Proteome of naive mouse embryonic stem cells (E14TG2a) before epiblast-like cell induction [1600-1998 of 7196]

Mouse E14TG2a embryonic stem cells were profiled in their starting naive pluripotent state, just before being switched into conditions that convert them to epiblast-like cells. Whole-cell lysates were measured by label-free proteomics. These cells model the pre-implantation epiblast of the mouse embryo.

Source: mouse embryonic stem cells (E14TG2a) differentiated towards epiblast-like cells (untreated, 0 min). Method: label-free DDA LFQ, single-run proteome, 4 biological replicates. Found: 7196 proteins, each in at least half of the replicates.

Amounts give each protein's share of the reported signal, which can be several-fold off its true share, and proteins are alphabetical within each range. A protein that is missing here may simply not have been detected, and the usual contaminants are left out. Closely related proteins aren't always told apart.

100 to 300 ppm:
Cdk7 (Cyclin-dependent kinase 7) [Q03147]; Crkl (Crk-like protein) [P47941]; Dimt1 (Dimethyladenosine transferase) [Q9D0D4]; Hmgn5 (High mobility group nucleosome-binding domain-containing protein 5) [Q9JL35]; Polr1b (DNA-directed RNA polymerase I subunit RPA2) [P70700]; Ppih (Peptidyl-prolyl cis-trans isomerase H) [Q9D868].

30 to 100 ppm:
Aacs (Acetoacetyl-CoA synthetase) [Q9D2R0]; Abcc4 (ATP-binding cassette sub-family C member 4) [E9Q236]; Acsl4 (Long-chain-fatty-acid--CoA ligase 4) [Q9QUJ7]; Adk (Adenosine kinase) [P55264]; Adpgk (ADP-dependent glucokinase) [Q8VDL4]; Afg3l2 (Mitochondrial inner membrane m-AAA protease component AFG3L2) [Q8JZQ2]; Akap1 (A-kinase anchor protein 1, mitochondrial) [O08715]; Akr7a2 (Aflatoxin B1 aldehyde reductase member 2) [Q8CG76]; Aldh6a1 (Methylmalonate-semialdehyde/malonate-semialdehyde dehydrogenase [acylating], mitochondrial) [Q9EQ20]; Alg13 (UDP-N-acetylglucosamine transferase subunit ALG13) [Q9D8C3].
Ankrd17 (Ankyrin repeat domain-containing protein 17) [Q99NH0]; Apobec3 (DNA dC->dU-editing enzyme APOBEC-3) [Q99J72]; Apoe (Apolipoprotein E) [P08226]; Arfgef2 (Brefeldin A-inhibited guanine nucleotide-exchange protein 2) [A2A5R2]; Arhgap17 (Rho GTPase-activating protein 17) [Q3UIA2]; Arhgef2 (Rho guanine nucleotide exchange factor 2) [Q60875]; Arih1 (E3 ubiquitin-protein ligase ARIH1) [Q9Z1K5]; Armc10 (Armadillo repeat-containing protein 10) [Q9D0L7]; Arpc5 (Actin-related protein 2/3 complex subunit 5) [Q9CPW4]; Arpp19 (cAMP-regulated phosphoprotein 19) [P56212].
Atad2 (ATPase family AAA domain-containing protein 2) [Q8CDM1]; Atp2b1 (Plasma membrane calcium-transporting ATPase 1) [G5E829]; Atp5if1 (ATPase inhibitor, mitochondrial) [O35143]; Atp6v0d1 (V-type proton ATPase subunit d 1) [P51863]; Atp6v1d (V-type proton ATPase subunit D) [P57746]; Bcat2 (Branched-chain-amino-acid aminotransferase, mitochondrial) [O35855]; Bccip (BRCA2 and CDKN1A-interacting protein) [Q9CWI3]; Bckdhb (2-oxoisovalerate dehydrogenase subunit beta, mitochondrial) [Q6P3A8]; Bod1l (Biorientation of chromosomes in cell division protein 1-like 1) [E9Q6J5]; Bptf (Bromodomain PHD finger transcription factor) [A2A654].
Brd2 (Bromodomain-containing protein 2) [Q7JJ13]; Bub1b (Mitotic checkpoint serine/threonine-protein kinase BUB1 beta) [Q9Z1S0]; Cald1 (Caldesmon 1) [Q8VCQ8]; Cand2 (Cullin-associated NEDD8-dissociated protein 2) [Q6ZQ73]; Capn1 (Calpain-1 catalytic subunit) [O35350]; Casp7 (Caspase-7) [P97864]; Cbl (E3 ubiquitin-protein ligase CBL) [P22682]; Ccar2 (Cell cycle and apoptosis regulator protein 2) [Q8VDP4]; Ccdc43 (Coiled-coil domain-containing protein 43) [Q9CR29]; Ccdc6 (Coiled-coil domain-containing protein 6) [D3YZP9].
Ccnh (Cyclin-H) [Q61458]; Cd2ap (CD2-associated protein) [Q9JLQ0]; Cdc23 (Cell division cycle protein 23 homolog) [Q8BGZ4]; Cdk4 (Cyclin-dependent kinase 4) [P30285]; Cdo1 (Cysteine dioxygenase type 1) [P60334]; Champ1 (Chromosome alignment-maintaining phosphoprotein 1) [Q8K327]; Chd1 (Chromodomain-helicase-DNA-binding protein 1) [P40201]; Chd8 (Chromodomain-helicase-DNA-binding protein 8) [Q09XV5]; Cisd1 (CDGSH iron-sulfur domain-containing protein 1) [Q91WS0]; Cit (Citron Rho-interacting kinase) [P49025].
Ckmt1 (Creatine kinase U-type, mitochondrial) [P30275]; Clasp1 (CLIP-associating protein 1) [J3QP81]; Clint1 (Clathrin interactor 1) [Q99KN9]; Clpx (ATP-dependent clpX-like chaperone, mitochondrial) [Q9JHS4]; Cnot10 (CCR4-NOT transcription complex subunit 10) [Q8BH15]; Coa7 (Cytochrome c oxidase assembly factor 7) [Q921H9]; Cope (Coatomer subunit epsilon) [O89079]; Cox6b1 (Cytochrome c oxidase subunit 6B1) [P56391]; Csnk1a1 (Casein kinase I isoform alpha) [E9Q3W1]; Csnk2a2 (Casein kinase II subunit alpha') [O54833].
Csrp2 (Cysteine and glycine-rich protein 2) [P97314]; Ctc1 (CST complex subunit CTC1) [Q5SUQ9]; Ctdp1 (RNA polymerase II subunit A C-terminal domain phosphatase) [Q7TSG2]; Ctsa (Lysosomal protective protein) [P16675]; Cyb5a (Cytochrome b5) [P56395]; Cyc1 (Cytochrome c1, heme protein, mitochondrial) [Q9D0M3]; Cyp51a1 (Lanosterol 14-alpha demethylase) [Q8K0C4]; Dap3 (Small ribosomal subunit protein mS29) [Q9ER88]; Dbnl (Drebrin-like protein) [Q62418]; Dcaf1 (DDB1- and CUL4-associated factor 1) [Q80TR8].
Dcakd (Dephospho-CoA kinase domain-containing protein) [Q8BHC4]; Dctpp1 (dCTP pyrophosphatase 1) [Q9QY93]; Ddi2 (Protein DDI1 homolog 2) [A2ADY9]; Ddx20 (Probable ATP-dependent RNA helicase DDX20) [Q9JJY4]; Ddx51 (ATP-dependent RNA helicase DDX51) [Q6P9R1]; Ddx52 (Probable ATP-dependent RNA helicase DDX52) [Q8K301]; Dera (Deoxyribose-phosphate aldolase) [Q91YP3]; Dhodh (Dihydroorotate dehydrogenase (quinone), mitochondrial) [O35435]; Dhtkd1 (2-oxoadipate dehydrogenase complex component E1) [A2ATU0]; Dhx37 (DEAH (Asp-Glu-Ala-His) box polypeptide 37) [Q6NZL1].
Dhx8 (ATP-dependent RNA helicase DHX8) [A2A4P0]; Dlgap5 (Disks large-associated protein 5) [Q8K4R9]; Dnaaf5 (Dynein axonemal assembly factor 5) [B9EJR8]; Dnajb1 (DnaJ homolog subfamily B member 1) [Q9QYJ3]; Dnajb6 (DnaJ homolog subfamily B member 6) [O54946]; Dock1 (Dedicator of cytokinesis protein 1) [Q8BUR4]; Dus3l (tRNA-dihydrouridine(47) synthase [NAD(P)(+)]-like) [Q91XI1]; Dusp9 (Dual specificity protein phosphatase) [Q7TNL7]; Dynlrb1 (Dynein light chain roadblock-type 1) [P62627]; Echdc2 (Enoyl-CoA hydratase domain-containing protein 2, mitochondrial) [Q3TLP5].
Edc3 (Enhancer of mRNA-decapping protein 3) [Q8K2D3]; Efl1 (Elongation factor-like GTPase 1) [Q8C0D5]; Eif2b1 (Translation initiation factor eIF2B subunit alpha) [Q99LC8]; Eif2b2 (Translation initiation factor eIF2B subunit beta) [Q99LD9]; Eif4a2 (Eukaryotic initiation factor 4A-II) [P10630]; Emc1 (ER membrane protein complex subunit 1) [Q8C7X2]; Emc8 (ER membrane protein complex subunit 8) [O70378]; Eml2 (Echinoderm microtubule-associated protein-like 2) [Q7TNG5]; Epha2 (Ephrin type-A receptor 2) [Q03145]; Eps15l1 (Epidermal growth factor receptor substrate 15-like 1) [Q60902].
Esyt1 (Extended synaptotagmin-1) [Q3U7R1]; Exoc4 (Exocyst complex component 4) [O35382]; Faf1 (FAS-associated factor 1) [P54731]; Fam50a (Protein FAM50A) [Q9WV03]; Fkbp8 (Peptidyl-prolyl cis-trans isomerase FKBP8) [O35465]; Fmr1 (Fragile X messenger ribonucleoprotein 1) [P35922]; Frg1 (Protein FRG1) [P97376]; Fxr2 (RNA-binding protein FXR2) [Q9WVR4]; Gak (Cyclin-G-associated kinase) [Q99KY4]; Galk1 (Galactokinase) [Q9R0N0].
Galnt2 (Polypeptide N-acetylgalactosaminyltransferase 2) [Q6PB93]; Gatad2b (Transcriptional repressor p66-beta) [Q8VHR5]; Gatd3 (Glutamine amidotransferase-like class 1 domain-containing protein 3, mitochondrial) [Q9D172]; Gcdh (Glutaryl-CoA dehydrogenase, mitochondrial) [Q60759]; Gemin4 (Gem (Nuclear organelle) associated protein 4) [Q6P6L6]; Gfus (GDP-L-fucose synthase) [P23591]; Glb1 (Beta-galactosidase) [P23780]; Glrx (Glutaredoxin-1) [Q9QUH0]; Glul (Glutamine synthetase) [P15105]; Gmfb (Glia maturation factor beta) [Q9CQI3].
Gnb2 (Guanine nucleotide-binding protein G(I)/G(S)/G(T) subunit beta-2) [P62880]; Gnl2 (Nucleolar GTP-binding protein 2) [Q99LH1]; Gtf2e1 (General transcription factor IIE subunit 1) [Q9D0D5]; Gtf3c1 (General transcription factor 3C polypeptide 1) [Q8K284]; Gtpbp1 (GTP-binding protein 1) [O08582]; H1-0 (Histone H1.0) [P10922]; Hdac2 (Histone deacetylase 2) [P70288]; Hdac6 (Protein deacetylase HDAC6) [Q9Z2V5]; Hectd1 (E3 ubiquitin-protein ligase HECTD1) [Q69ZR2]; Helb (DNA helicase B) [Q6NVF4].
Helz (Probable helicase with zinc finger domain) [Q6DFV5]; Hint2 (Adenosine 5'-monophosphoramidase HINT2) [Q9D0S9]; Hmmr (Hyaluronan mediated motility receptor) [Q00547]; Hs1bp3 (HCLS1-binding protein 3) [Q3TC93]; Hspbp1 (Hsp70-binding protein 1) [Q99P31]; Icam1 (Intercellular adhesion molecule 1) [P13597]; Ifitm3 (Interferon-induced transmembrane protein 3) [Q9CQW9]; Incenp (Inner centromere protein) [Q9WU62]; Ints10 (Integrator complex subunit 10) [Q8K2A7]; Ints6 (Integrator complex subunit 6) [Q6PCM2].
Isoc2a (Isochorismatase domain-containing protein 2A) [P85094]; Jarid2 (Protein Jumonji) [Q62315]; Kat6b (Histone acetyltransferase KAT6B) [Q8BRB7]; Kat7 (Histone acetyltransferase KAT7) [Q5SVQ0]; Katna1 (Katanin p60 ATPase-containing subunit A1) [Q9WV86]; Kif20a (Kinesin-like protein KIF20A) [P97329]; Kif22 (Kinesin-like protein KIF22) [Q3V300]; Kif2a (Kinesin-like protein KIF2A) [P28740]; Knop1 (Lysine-rich nucleolar protein 1) [Q9Z2Q2]; Kpna4 (Importin subunit alpha-3) [O35343].
Kras (GTPase KRas) [P32883]; Krr1 (KRR1 small subunit processome component homolog) [Q8BGA5]; Kyat3 (Kynurenine--oxoglutarate transaminase 3) [Q71RI9]; Lamp1 (Lysosome-associated membrane glycoprotein 1) [P11438]; Letm1 (Mitochondrial proton/calcium exchanger protein) [Q9Z2I0]; Lig3 (DNA ligase 3) [P97386]; Lsg1 (Large subunit GTPase 1 homolog) [Q3UM18]; Lsm5 (U6 snRNA-associated Sm-like protein LSm5) [P62322]; Lsm6 (U6 snRNA-associated Sm-like protein LSm6) [P62313]; Lsm8 (U6 snRNA-associated Sm-like protein LSm8) [Q6ZWM4].
Ltn1 (E3 ubiquitin-protein ligase listerin) [Q6A009]; Luc7l (Putative RNA-binding protein Luc7-like 1) [Q9CYI4]; Ly75 (Lymphocyte antigen 75) [Q60767]; M6pr (Cation-dependent mannose-6-phosphate receptor) [P24668]; Macroh2a2 (Core histone macro-H2A.2) [Q8CCK0]; Mad1l1 (Mitotic spindle assembly checkpoint protein MAD1) [Q9WTX8]; Manf (Mesencephalic astrocyte-derived neurotrophic factor) [Q9CXI5]; Map4k4 (non-specific serine/threonine protein kinase) [A0A0A6YW53]; Mavs (Mitochondrial antiviral-signaling protein) [Q8VCF0]; Mcf2l (Guanine nucleotide exchange factor DBS) [Q64096].
Mcm3ap (Germinal-center associated nuclear protein) [Q9WUU9]; Metap2 (Methionine aminopeptidase 2) [O08663]; Mga (MAX gene-associated protein) [A2AWL7]; Mnat1 (CDK-activating kinase assembly factor MAT1) [P51949]; Mrpl37 (Large ribosomal subunit protein mL37) [Q921S7]; Mrps22 (Small ribosomal subunit protein mS22) [Q9CXW2]; Mrps27 (Small ribosomal subunit protein mS27) [Q8BK72]; Mrps31 (Small ribosomal subunit protein mS31) [Q61733]; Mrps5 (Small ribosomal subunit protein uS5m) [Q99N87]; Mt1 (Metallothionein-1) [P02802].
Mta1 (Metastasis-associated protein MTA1) [Q8K4B0]; Mtarc2 (Mitochondrial amidoxime reducing component 2) [Q922Q1]; Mthfd2 (Bifunctional methylenetetrahydrofolate dehydrogenase/cyclohydrolase, mitochondrial) [P18155]; Mtor (Serine/threonine-protein kinase mTOR) [Q9JLN9]; Mtpn (Myotrophin) [P62774]; Mtx1 (Metaxin-1) [P47802]; Mvd (Diphosphomevalonate decarboxylase) [Q99JF5]; Mvp (Major vault protein) [Q9EQK5]; Myl12b (Myosin regulatory light chain 12B) [Q3THE2]; Myo1e (Unconventional myosin-Ie) [E9Q634].
Naa10 (N-alpha-acetyltransferase 10) [Q9QY36]; Nacc1 (Nucleus accumbens-associated protein 1) [Q7TSZ8]; Naxe (NAD(P)H-hydrate epimerase) [Q8K4Z3]; Ncln (BOS complex subunit NCLN) [Q8VCM8]; Ndufa13 (NADH dehydrogenase [ubiquinone] 1 alpha subcomplex subunit 13) [Q9ERS2]; Ndufa2 (NADH dehydrogenase [ubiquinone] 1 alpha subcomplex subunit 2) [Q9CQ75]; Ndufa8 (NADH dehydrogenase [ubiquinone] 1 alpha subcomplex subunit 8) [Q9DCJ5]; Ndufab1 (Acyl carrier protein, mitochondrial) [Q9CR21]; Ndufb10 (NADH dehydrogenase [ubiquinone] 1 beta subcomplex subunit 10) [Q9DCS9]; Ndufs4 (NADH dehydrogenase [ubiquinone] iron-sulfur protein 4, mitochondrial) [Q9CXZ1].
Nefm (Neurofilament medium polypeptide) [P08553]; Nelfb (Negative elongation factor B) [Q8C4Y3]; Nemf (Ribosome quality control complex subunit NEMF) [Q8CCP0]; Nfu1 (NFU1 iron-sulfur cluster scaffold homolog, mitochondrial) [Q9QZ23]; Nif3l1 (NIF3-like protein 1) [Q9EQ80]; Nipbl (Nipped-B-like protein) [Q6KCD5]; Nmd3 (60S ribosomal export protein NMD3) [Q99L48]; Noc4l (Nucleolar complex protein 4 homolog) [Q8BHY2]; Nop53 (Ribosome biogenesis protein NOP53) [Q8BK35]; Nop9 (Nucleolar protein 9) [Q8BMC4].
Nosip (Nitric oxide synthase-interacting protein) [Q9D6T0]; Nploc4 (Nuclear protein localization protein 4 homolog) [P60670]; Nub1 (NEDD8 ultimate buster 1) [P54729]; Nudcd1 (NudC domain-containing protein 1) [Q6PIP5]; Nudcd3 (NudC domain-containing protein 3) [Q8R1N4]; Nudt16l1 (Tudor-interacting repair regulator protein) [Q8VHN8]; Nup37 (Nucleoporin Nup37) [Q9CWU9]; Nup43 (Nucleoporin Nup43) [P59235]; Paat (ATPase PAAT) [Q9D2Q3]; Paf1 (RNA polymerase II-associated factor 1 homolog) [Q8K2T8].
Pbdc1 (Protein PBDC1) [Q9D0B6]; Pc (Pyruvate carboxylase, mitochondrial) [Q05920]; Pcm1 (Pericentriolar material 1 protein) [Q9R0L6]; Pdia5 (Protein disulfide-isomerase A5) [Q921X9]; Pdlim5 (PDZ and LIM domain protein 5) [Q8CI51]; Pfkm (ATP-dependent 6-phosphofructokinase, muscle type) [P47857]; Pgam5 (Serine/threonine-protein phosphatase PGAM5, mitochondrial) [Q8BX10]; Pgp (Glycerol-3-phosphate phosphatase) [Q8CHP8]; Pgrmc2 (Membrane-associated progesterone receptor component 2) [Q80UU9]; Phip (PH-interacting protein) [Q8VDD9].
Pin4 (Peptidyl-prolyl cis-trans isomerase NIMA-interacting 4) [Q9CWW6]; Plcg2 (1-phosphatidylinositol 4,5-bisphosphate phosphodiesterase gamma-2) [Q8CIH5]; Plekhf1 (Pleckstrin homology domain-containing family F member 1) [Q3TB82]; Plekhf2 (Pleckstrin homology domain-containing family F member 2) [Q91WB4]; Plpbp (Pyridoxal phosphate homeostasis protein) [Q9Z2Y8]; Pls3 (Plastin-3) [Q99K51]; Pola2 (DNA polymerase alpha subunit B) [P33611]; Pold2 (DNA polymerase delta subunit 2) [O35654]; Poldip2 (Polymerase delta-interacting protein 2) [Q91VA6]; Polr1c (DNA-directed RNA polymerases I and III subunit RPAC1) [P52432].
Polr1e (DNA-directed RNA polymerase I subunit RPA49) [Q8K202]; Pop1 (Processing of precursor 1, ribonuclease P/MRP family, (S. cerevisiae)) [Q9D4G5]; Ppil1 (Peptidyl-prolyl cis-trans isomerase-like 1) [Q9D0W5]; Ppm1b (Protein phosphatase 1B) [P36993]; Ppp1cc (Serine/threonine-protein phosphatase PP1-gamma catalytic subunit) [P63087]; Ppp1r8 (Nuclear inhibitor of protein phosphatase 1) [Q8R3G1]; Ppp4c (Serine/threonine-protein phosphatase 4 catalytic subunit) [P97470]; Prdx5 (Peroxiredoxin-5, mitochondrial) [P99029]; Prkar1a (cAMP-dependent protein kinase type I-alpha regulatory subunit) [Q9DBC7]; Prkci (Protein kinase C iota type) [Q62074].
Prpf38a (Pre-mRNA-splicing factor 38A) [Q4FK66]; Prrc1 (Protein PRRC1) [Q3UPH1]; Prrc2b (Proline-rich coiled-coil 2B) [F8WHT3]; Psme3ip1 (PSME3-interacting protein) [Q91WE2]; Psmg1 (Proteasome assembly chaperone 1) [Q9JK23]; Ptbp3 (Polypyrimidine tract-binding protein 3) [Q8BHD7]; Ptgfrn (Prostaglandin F2 receptor negative regulator) [Q9WV91]; Ptgr1 (Prostaglandin reductase 1) [Q91YR9]; Ptpa (Serine/threonine-protein phosphatase 2A activator) [P58389]; Ptpn6 (Tyrosine-protein phosphatase non-receptor type 6) [P29351].
Ptrh2 (Peptidyl-tRNA hydrolase 2, mitochondrial) [Q8R2Y8]; Pygb (Glycogen phosphorylase, brain form) [Q8CI94]; Pym1 (Partner of Y14 and mago) [Q8CHP5]; Qrich1 (Transcriptional regulator QRICH1) [Q3UA37]; Rab10 (Ras-related protein Rab-10) [P61027]; Rab9a (Ras-related protein Rab-9A) [Q9R0M6]; Rabggta (Geranylgeranyl transferase type-2 subunit alpha) [Q9JHK4]; Rai14 (Ankycorbin) [Q9EP71]; Rala (Ras-related protein Ral-A) [P63321]; Rbm19 (Probable RNA-binding protein 19) [Q8R3C6].
Rbm22 (Pre-mRNA-splicing factor RBM22) [Q8BHS3]; Rbm26 (RNA-binding protein 26) [E9PYZ7]; Rbm34 (RNA-binding protein 34) [Q8C5L7]; Rbpj (Recombining binding protein suppressor of hairless) [P31266]; Rbpms (RNA-binding protein with multiple splicing) [Q9WVB0]; Rbpms2 (RNA-binding protein with multiple splicing 2) [Q8VC52]; Rcl1 (RNA 3'-terminal phosphate cyclase-like protein) [Q9JJT0]; Rcor2 (REST corepressor 2) [Q8C796]; Renbp (N-acylglucosamine 2-epimerase) [P82343]; Ric8a (Chaperone Ric-8A) [Q3TIR3].
Riox2 (Ribosomal oxygenase 2) [Q8CD15]; Rnaseh2a (Ribonuclease H2 subunit A) [Q9CWY8]; Rnaseh2c (Ribonuclease H2 subunit C) [Q9CQ18]; Rnf114 (E3 ubiquitin-protein ligase RNF114) [Q9ET26]; Rnf17 (RING finger protein 17) [Q99MV7]; Rnf2 (E3 ubiquitin-protein ligase RING2) [Q9CQJ4]; Rnpep (Aminopeptidase B) [Q8VCT3]; Rpap3 (RNA polymerase II-associated protein 3) [Q9D706]; Rpl22l1 (Ribosomal protein eL22-like 1) [Q9D7S7]; Rrp7a (Ribosomal RNA-processing protein 7 homolog A) [Q9D1C9].
Rsf1 (Remodeling and spacing factor 1) [E9PWW9]; Rsu1 (Ras suppressor protein 1) [Q01730]; RtcA (RNA 3'-terminal phosphate cyclase) [Q9D7H3]; S100a13 (Protein S100-A13) [P97352]; Samhd1 (Deoxynucleoside triphosphate triphosphohydrolase SAMHD1) [Q60710]; Sar1a (Small COPII coat GTPase SAR1A) [P36536]; Sars2 (Serine--tRNA ligase, mitochondrial) [Q9JJL8]; Scrib (Protein scribble homolog) [Q80U72]; Sdad1 (Protein SDA1 homolog) [Q80UZ2]; Sec23ip (SEC23-interacting protein) [Q6NZC7].
Sec61a1 (Protein transport protein Sec61 subunit alpha isoform 1) [P61620]; Sec61b (Protein transport protein Sec61 subunit beta) [Q9CQS8]; Senp3 (Sentrin-specific protease 3) [Q9EP97]; Sephs1 (Selenide, water dikinase 1) [Q8BH69]; Sephs2 (Selenide, water dikinase 2) [P97364]; Serpinb6 (Serpin B6) [Q60854]; Setdb1 (Histone-lysine N-methyltransferase SETDB1) [O88974]; Sf3b6 (Splicing factor 3B subunit 6) [P59708]; Sgta (Small glutamine-rich tetratricopeptide repeat-containing protein alpha) [Q8BJU0]; Sh3bgrl3 (SH3 domain-binding glutamic acid-rich-like protein 3) [Q91VW3].
Sh3bp5l (SH3 domain-binding protein 5-like) [Q99LH9]; Sh3gl1 (Endophilin-A2) [Q62419]; Shq1 (Protein SHQ1 homolog) [Q7TMX5]; Sirt1 (NAD-dependent protein deacetylase sirtuin-1) [Q923E4]; Skic2 (Superkiller complex protein 2) [Q6NZR5]; Skic3 (Superkiller complex protein 3) [F8VPK0]; Slc25a11 (Mitochondrial 2-oxoglutarate/malate carrier protein) [Q9CR62]; Slc2a1 (Solute carrier family 2, facilitated glucose transporter member 1) [P17809]; Smarcb1 (SWI/SNF-related matrix-associated actin-dependent regulator of chromatin subfamily B member 1) [Q9Z0H3]; Smarce1 (SWI/SNF-related matrix-associated actin-dependent regulator of chromatin subfamily E member 1) [O54941].
Smndc1 (Survival of motor neuron-related-splicing factor 30) [Q8BGT7]; Smtnl2 (Smoothelin-like protein 2) [Q8CI12]; Smyd5 (Protein-lysine N-trimethyltransferase SMYD5) [Q3TYX3]; Snx1 (Sorting nexin-1) [Q9WV80]; Sox2 (Transcription factor SOX-2) [P48432]; Spen (Msx2-interacting protein) [A2ADB0]; Srpk1 (SRSF protein kinase 1) [O70551]; Srpra (Signal recognition particle receptor subunit alpha) [Q9DBG7]; Srrm1 (Serine/arginine repetitive matrix protein 1) [Q52KI8]; Srsf10 (Serine/arginine-rich splicing factor 10) [Q9R0U0].
Srsf11 (Serine and arginine-rich splicing factor 11) [F6RDI8]; Srsf9 (Serine/arginine-rich splicing factor 9) [Q9D0B0]; Ssr1 (Translocon-associated protein subunit alpha) [Q9CY50]; Ssr4 (Translocon-associated protein subunit delta) [Q62186]; Stk24 (Serine/threonine-protein kinase 24) [Q99KH8]; Strbp (Spermatid perinuclear RNA-binding protein) [Q91WM1]; Stxbp2 (Syntaxin-binding protein 2) [Q64324]; Sun1 (SUN domain-containing protein 1) [Q9D666]; Supv3l1 (ATP-dependent RNA helicase SUPV3L1, mitochondrial) [Q80YD1]; Tacc3 (Transforming acidic coiled-coil-containing protein 3) [Q9JJ11].
Taf15 (TAF15 RNA polymerase II, TATA box binding protein (TBP)-associated factor) [Q8BQ46]; Taok1 (Serine/threonine-protein kinase TAO1) [Q5F2E8]; Tbc1d15 (TBC1 domain family member 15) [Q9CXF4]; Tbl1x (F-box-like/WD repeat-containing protein TBL1X) [Q9QXE7]; Tet1 (Methylcytosine dioxygenase TET1) [Q3URK3]; Tfg (TFG protein) [Q9Z1A1]; Thada (tRNA (32-2'-O)-methyltransferase regulator THADA) [A8C756]; Thoc6 (THO complex subunit 6 homolog) [Q5U4D9]; Tial1 (Nucleolysin TIAR) [Q921W2]; Timm8b (Mitochondrial import inner membrane translocase subunit Tim8 B) [P62077].
Tma7 (Translation machinery-associated protein 7) [Q8K003]; Tmem43 (Transmembrane protein 43) [Q9DBS1]; Top3b (DNA topoisomerase 3-beta-1) [Q9Z321]; Topbp1 (DNA topoisomerase 2-binding protein 1) [Q6ZQF0]; Trim33 (E3 ubiquitin-protein ligase TRIM33) [Q99PP7]; Trip10 (Cdc42-interacting protein 4) [Q8CJ53]; Tsfm (Elongation factor Ts, mitochondrial) [Q9CZR8]; Tuba1c (Tubulin alpha-1C chain) [P68373]; Tubb3 (Tubulin beta-3 chain) [Q9ERD7]; Ube2z (Ubiquitin-conjugating enzyme E2 Z) [Q3UE37].
Ube3a (Ubiquitin-protein ligase E3A) [O08759]; Ubl4a (Ubiquitin-like protein 4A) [P21126]; Ubxn7 (UBX domain-containing protein 7) [G5E8R8]; Ufl1 (E3 UFM1-protein ligase 1) [Q8CCJ3]; Ufm1 (Ubiquitin-fold modifier 1) [P61961]; Uhrf1 (E3 ubiquitin-protein ligase UHRF1) [Q8VDF2]; Usp15 (Ubiquitin carboxyl-terminal hydrolase 15) [Q8R5H1]; Utrn (Utrophin) [E9Q6R7]; Vac14 (Protein VAC14 homolog) [Q80WQ2]; Vasp (Vasodilator-stimulated phosphoprotein) [P70460].
Virma (Protein virilizer homolog) [A2AIV2]; Vps13c (Intermembrane lipid transfer protein VPS13C) [Q8BX70]; Vta1 (Vacuolar protein sorting-associated protein VTA1 homolog) [Q9CR26]; Vwa5a (von Willebrand factor A domain-containing protein 5A) [Q99KC8]; Washc5 (WASH complex subunit 5) [Q8C2E7]; Wdr11 (WD repeat-containing protein 11) [Q8K1X1]; Wdr74 (WD repeat-containing protein 74) [Q8VCG3]; Wnk1 (Serine/threonine-protein kinase WNK1) [P83741]; Xpo4 (Exportin-4) [Q9ESJ0]; Xrcc1 (DNA repair protein XRCC1) [Q60596].
Ykt6 (Synaptobrevin homolog YKT6) [Q9CQW1]; Ythdf3 (YTH domain-containing family protein 3) [Q8BYK6]; Yy1 (Transcriptional repressor protein YY1) [Q00899]; Zc3hav1 (Zinc finger CCCH-type antiviral protein 1) [Q3UPF5]; Zfp57 (Zinc finger protein 57) [Q8C6P8]; Zfp600 (Zinc finger protein 600) [A2A7V0]; Zmym2 (Zinc finger MYM-type protein 2) [Q9CU65]; Zmym4 (Zinc finger MYM-type protein 4) [A2A791]; Znf143 (Zinc finger protein 143) [O70230]; Znf622 (Cytoplasmic 60S subunit biogenesis factor ZNF622) [Q91VY9].
Zng1 (Zinc-regulated GTPase metalloprotein activator 1) [Q8VEH6]; Zranb2 (Zinc finger Ran-binding domain-containing protein 2) [D3Z4U0]; Zwint (Outer kinetochore KNL1 complex subunit ZWINT) [Q9CQU5].